Rattus norvegicus Coa7, Cytochrome c oxidase assembly factor 7 [D4AC65]

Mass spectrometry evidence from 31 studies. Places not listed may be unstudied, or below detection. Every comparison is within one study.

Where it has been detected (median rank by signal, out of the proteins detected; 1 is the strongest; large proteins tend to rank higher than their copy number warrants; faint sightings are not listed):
- kidney tubules; rank 1200 of 5900 (1 study)
- glomerulus; rank 1400 of 6200 (1 study)
- atrial cardiomyocytes; rank 1600 of 4400 (1 study)
- cardiomyocytes; rank 1900 of 4000 (1 study)
- heart; rank 2100 of 4600 (5 studies, 2000 to 2800)
- neurointermediate lobe of pituitary; rank 2600 of 7000 (1 study)
- kidney; rank 2700 of 7300 (3 studies, 1500 to 3200)
- right ventricle; rank 2500 of 5300 (1 study)
- nucleus accumbens; rank 2600 of 5900 (2 studies, 2100 to 3100)
- heart left ventricle; rank 2000 of 3300 (4 studies, 1700 to 2200)
- primitive heart tube; rank 2900 of 7100 (1 study)
- frontal cortex; rank 2800 of 6700 (1 study)
- NR8383 cells; rank 2700 of 6000 (1 study)
- heart primordium; rank 3000 of 7200 (1 study)
- left ventricle; rank 2600 of 5400 (1 study)
- liver; rank 2900 of 5900 (2 studies, 2600 to 3200)
- right atrium; rank 2900 of 5700 (1 study)
- left atrium; rank 3000 of 5600 (1 study)
- PC12 cells; rank 2600 of 3900 (1 study)
- prostate; rank 2700 of 3900 (1 study)
- medial prefrontal cortex; rank 2900 of 4500 (1 study)
- hippocampus; rank 3400 of 5600 (5 studies, 2900 to 3800)
- bone marrow mesenchymal stromal cells; rank 4200 of 7300 (1 study)
- INS-1E cells; rank 7000 of 10000 (1 study)

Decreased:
- Tbx18 transduction vs GFP transduction [neonatal rat ventricular myocytes in culture]: 1.5-fold (n=5)